Protein Smaug homolog 2 (Samd4b), Mus musculus

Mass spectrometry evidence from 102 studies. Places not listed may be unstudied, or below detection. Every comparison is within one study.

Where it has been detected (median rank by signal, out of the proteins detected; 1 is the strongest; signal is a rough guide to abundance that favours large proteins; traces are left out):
- spermatocytes	no. 1900 of 7000 (1 study)
- pericytes	no. 1800 of 5000 (1 study)
- blood myeloid cells	no. 2200 of 6000 (1 study)
- lung fibroblasts	no. 2600 of 7100 (1 study)
- round spermatids	no. 2800 of 6100 (2 studies, 2500 to 3100)
- primary neurons	no. 3400 of 9200 (1 study)
- bEnd.3 cells	no. 2700 of 5600 (1 study)
- testis	no. 3200 of 7800 (4 studies, 2900 to 4100)
- retina	no. 3200 of 7300 (1 study)
- podocytes	no. 3200 of 7400 (1 study)
- neural progenitor cells	no. 3000 of 6300 (1 study)
- cortical neurons (Mus musculus with West Nile virus)	no. 2700 of 4800 (1 study)
- spermatogonia	no. 3000 of 5900 (2 studies, 2600 to 3400)
- glomeruli	no. 3900 of 9700 (1 study)
- hepatoma cells	no. 3800 of 8600 (1 study)
- somites	no. 3600 of 7500 (1 study)
- fibroblasts	no. 3700 of 7900 (1 study)
- colon epithelial cells	no. 3700 of 7700 (1 study)
- iKras PDAC cells	no. 3000 of 5100 (1 study)
- gastruloids	no. 3200 of 5500 (1 study)
- cortical neurons	no. 3400 of 6200 (4 studies, 2700 to 4400)
- CD8+ T cells	no. 3800 of 7700 (1 study)
- anterior presomitic mesoderm	no. 3700 of 7500 (1 study)
- tenocytes	no. 3500 of 6200 (1 study)
- hypothalamus	no. 3500 of 6300 (2 studies, 3200 to 3800)
- spinal cord stem cell cultures	no. 3100 of 4900 (1 study)
- primary myoblasts	no. 3500 of 6000 (1 study)
- hippocampus	no. 4100 of 7900 (2 studies, 3600 to 4600)
- muscle stem cells	no. 3600 of 5800 (2 studies, 2800 to 4300)
- embryonic stem cells	no. 3900 of 7000 (8 studies, middle half 3500 to 4000)
- brain	no. 4600 of 9400 (3 studies, 4300 to 5500)
- embryo	no. 3600 of 5700 (1 study)
- cerebral cortex	no. 4200 of 7500 (2 studies, 4100 to 4200)
- neocortex	no. 3500 of 5100 (1 study)
- head	no. 3700 of 5800 (1 study)
- glomerulus	no. 4000 of 6300 (1 study)
- pancreatic epithelial cells	no. 3700 of 5400 (1 study)
- embryo head	no. 4300 of 7400 (1 study)
- posterior presomitic mesoderm	no. 4400 of 7400 (1 study)
- embryonic fibroblasts	no. 4200 of 6700 (8 studies, middle half 3900 to 4600)
- B cells	no. 4500 of 7500 (1 study)
- liver sinusoidal endothelial cells	no. 4200 of 6500 (1 study)
- hippocampal neurons	no. 4500 of 7300 (2 studies, 4100 to 4800)
- LM3 cells	no. 4000 of 5800 (1 study)
- C2C12 cells	no. 4200 of 6100 (2 studies, 3400 to 4900)
- forebrain	no. 4600 of 7600 (1 study)
- cultured microglia	no. 4500 of 7000 (1 study)
- lung	no. 4900 of 8400 (3 studies, 2600 to 5400)
- neuroblastoma tumor	no. 4900 of 8200 (2 studies, 4200 to 5600)
- B16-F10 cells	no. 4700 of 7400 (1 study)
- kidney	no. 5100 of 8700 (2 studies, 3300 to 7000)
- NIH-3T3 cells	no. 4600 of 6800 (1 study)
- kidney glomerulus	no. 5200 of 8800 (1 study)
- pluripotent stem cells	no. 4700 of 7000 (1 study)
- pancreatic islets	no. 5200 of 8500 (2 studies, 5100 to 5400)
- ML-1 cells	no. 4800 of 7000 (1 study)
- thalamus	no. 5400 of 8800 (1 study)
- ovary	no. 5300 of 7900 (1 study)
- thymus	no. 5500 of 8000 (1 study)
- liver	no. 5800 of 8600 (5 studies, 3100 to 6900)
- MIN6 cells	no. 5700 of 8300 (1 study)
- striatum	no. 6100 of 8800 (1 study)

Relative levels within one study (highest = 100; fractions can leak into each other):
- fractions of neural stem cells: cytosol 100, whole 74, nucleus 36

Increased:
- activated vs naive — primary B cells from mouse lymph nodes — 2.4-fold (n=3)
- anti-CD40 + IL-4 (40 h) vs naive — B cells purified from lymph nodes of adult C57BL/6 mice — 3.5-fold (n=3)
- anti-IgM (40 h) vs naive — B cells purified from lymph nodes of adult C57BL/6 mice — 2-fold (n=3)
- anti-IgM + anti-CD40 (40 h) vs naive — B cells purified from lymph nodes of adult C57BL/6 mice — 3-fold (n=3)
- anti-IgM + anti-CD40 + IL-4 (40 h) vs naive — B cells purified from lymph nodes of adult C57BL/6 mice — 5-fold (n=3)
- anti-IgM + IL-4 (40 h) vs naive — B cells purified from lymph nodes of adult C57BL/6 mice — 4.8-fold (n=3)
- Lonp1 siRNA knockdown (48 h) vs non-targeting siRNA — immortalized mouse embryonic fibroblasts — quantified only in LONP1 KD (n=3)
- ethanol vs untreated, in wild-type cells — mouse kidney medullary (KM) cells — quantified only in WT EtOH (n=3)
- hepatocyte-specific Atg7 knockout vs control — cytoplasmic fraction of livers from 3-month-old C57BL/6 mice — 3.7-fold
- 32 °C vs 37 °C, both in 350 mOsm/l medium — quiescent primary lung fibroblasts from mice, grown to confluence in culture — 1.6-fold (n=2)

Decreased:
- MYCi361 vs untreated, both activated — primary B cells from mouse lymph nodes — 2.5-fold (n=3)
- CYLD-deficient vs wild-type, day 3 of reprogramming — mouse embryonic fibroblasts and early iPSC colonies during reprogramming with Yamanaka factors — 1.8-fold (n=3)
- CYLD-deficient vs wild-type, day 4 of reprogramming — mouse embryonic fibroblasts and early iPSC colonies during reprogramming with Yamanaka factors — 1.6-fold (n=3)
- 4 weeks vs 1 week of age — kidney of C57BL/6J mice — 1.8-fold (n=10)
- IL-4 and IL-33 vs untreated — cultured primary mouse mast cells — 2.1-fold (n=4)
- IgE, IL-4 and IL-33 vs untreated — cultured primary mouse mast cells — 2.6-fold (n=4)
- osmotic stress (sucrose 450 mosm/L, 24 h) vs control medium, both mock transfected — mouse embryonic fibroblast (MEF) cells — 3.7-fold (n=5)
- NHWD870 (4 mg/kg, 3 weeks) vs untreated — testis of six-week-old male C57 mice — 1.3-fold (n=3)

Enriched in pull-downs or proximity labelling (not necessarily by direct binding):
- wild-type SFPQ pull-down vs empty vector — co-immunoprecipitations from mouse N2A cells expressing HA-tagged human SFPQ variants or empty vector — 2.1-fold (n=4)
- altSFPQ pull-down vs empty vector — co-immunoprecipitations from mouse N2A cells expressing HA-tagged human SFPQ variants or empty vector — 2.2-fold (n=4)
- NLS-truncated SFPQ pull-down vs empty vector — co-immunoprecipitations from mouse N2A cells expressing HA-tagged human SFPQ variants or empty vector — 2.3-fold (n=4)
- NLS-truncated SFPQ pull-down vs empty vector, both under oxidative stress — co-immunoprecipitations from mouse N2A cells expressing HA-tagged human SFPQ variants or empty vector — 2.1-fold (n=4)
- Biotin-pd7SK pull-down vs scrambled Biotin-scr control — streptavidin pull-downs with biotinylated RNA oligonucleotides from lysate of mouse NSC-34 cells — 59-fold (n=3)

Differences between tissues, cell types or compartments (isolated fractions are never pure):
- nucleus vs cytosol — mouse neural stem cells — 2.9-fold lower (n=4)

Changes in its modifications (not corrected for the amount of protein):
- S271 phosphorylation (Q80XS6): insulin (100 nM, 10 min) vs no insulin, in control cells — mouse 3T3-L1 adipocytes differentiated in culture — 3.1-fold higher (n=6)
- S271 phosphorylation (Q80XS6): insulin (100 nM, 10 min) vs no insulin, in MPQ-treated cells — mouse 3T3-L1 adipocytes differentiated in culture — 2.8-fold higher (n=4)
- S271 phosphorylation (Q80XS6): chronic insulin vs untreated, both insulin-stimulated — mouse 3T3-L1 adipocytes differentiated in culture — 3.7-fold lower (n=4)
- S271 phosphorylation (Q80XS6): 32 °C vs 37 °C, both in 350 mOsm/l medium — quiescent primary lung fibroblasts from mice, grown to confluence in culture — 1.8-fold higher (n=2)
- S271 phosphorylation (Q80XS6): Fgfr2 lacking exon 18 overexpression vs GFP — mouse NMuMG mammary epithelial cells stably expressing the indicated construct — 2.1-fold higher (n=4)
- S271 phosphorylation (Q80XS6): Fgfr2 lacking exon 18 vs full-length Fgfr2 — mouse NMuMG mammary epithelial cells stably expressing the indicated construct — 1.6-fold higher (n=4)
- S278 phosphorylation (Q80XS6): 450 mOsm/l medium vs 350 mOsm/l control, both at 37 °C — quiescent primary lung fibroblasts from mice, grown to confluence in culture — 1.5-fold higher (n=2)
- S278 phosphorylation (Q80XS6): 32 °C vs 37 °C, both in 350 mOsm/l medium — quiescent primary lung fibroblasts from mice, grown to confluence in culture — 1.7-fold higher (n=2)
- S550 phosphorylation (Q80XS6): 32 °C vs 37 °C, both in 350 mOsm/l medium — quiescent primary lung fibroblasts from mice, grown to confluence in culture — 1.5-fold higher (n=2)
- S550 phosphorylation (Q80XS6): Fgfr2 lacking exon 18 overexpression vs GFP — mouse NMuMG mammary epithelial cells stably expressing the indicated construct — 1.6-fold higher (n=4)
- S585 and/or S593 phosphorylation (Q80XS6): 4OHT induction of cRAF-ErT2 (2 h) vs non-induced, both with DMSO — Erk1-knockout, Erk2-null mouse embryonic stem cells expressing analogue-sensitive Erk2 Q103A and inducible cRAF-ErT2 — 1.9-fold higher (n=3)
- S585 and/or S593 phosphorylation (Q80XS6): 1-NM-PP1 vs DMSO pretreatment, both with 4OHT induction — Erk1-knockout, Erk2-null mouse embryonic stem cells expressing analogue-sensitive Erk2 Q103A and inducible cRAF-ErT2 — 1.5-fold lower (n=3)
- S587 phosphorylation (Q80XS6): chronic insulin vs untreated, both insulin-stimulated — mouse 3T3-L1 adipocytes differentiated in culture — 4.1-fold lower (n=4)
- S587 phosphorylation (Q80XS6): antimycin A vs untreated, both insulin-stimulated — mouse 3T3-L1 adipocytes differentiated in culture — 2.3-fold lower (n=4)
- T599 phosphorylation (Q80XS6): insulin (100 nM, 10 min) vs no insulin, in control cells — mouse 3T3-L1 adipocytes differentiated in culture — 12-fold higher (n=6)
- T599 phosphorylation (Q80XS6): antimycin A vs untreated, both insulin-stimulated — mouse 3T3-L1 adipocytes differentiated in culture — 2.2-fold lower (n=4)
- Y166 phosphotyrosine (Q80XS6): Fgfr2 lacking exon 18 vs full-length Fgfr2 — mouse NMuMG mammary epithelial cells stably expressing the indicated construct — 2.7-fold higher (n=3)